## Homo sapiens T-box transcription factor TBX15 (TBX15)

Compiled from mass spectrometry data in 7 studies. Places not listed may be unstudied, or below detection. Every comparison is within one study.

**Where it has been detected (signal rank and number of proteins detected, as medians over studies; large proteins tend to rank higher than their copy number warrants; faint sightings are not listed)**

  143B cells | rank 1500 of 4500 (1 study)
  LP-1 cells | rank 3800 of 8100 (1 study)
  articular chondrocytes | rank 4000 of 7200 (1 study)
  OPM-2 cells | rank 4900 of 8100 (1 study)
  fibroblasts | rank 5200 of 7600 (1 study)

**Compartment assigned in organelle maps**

  nucleus | NCI-H727 cells

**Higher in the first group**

  IFN-γ (48 h) vs no IFN-γ, both with negative control siRNA — human NCI-H1944 lung adenocarcinoma cells — 1.7× (n=3)
  IFN-γ (48 h) vs no IFN-γ, both with PTP4A1 siRNA — human NCI-H1944 lung adenocarcinoma cells — 1.5× (n=3)
  10 µM TCBPA vs DMSO (8 days) — in vitro differentiated human SGBS adipocytes — 2.8× (n=4)

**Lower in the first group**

  iPSC 201B7 vs parental dermal fibroblasts — human induced pluripotent stem cells 201B7 vs human dermal fibroblasts HDF1388 in culture — quantified only in Fibroblasts (n=3)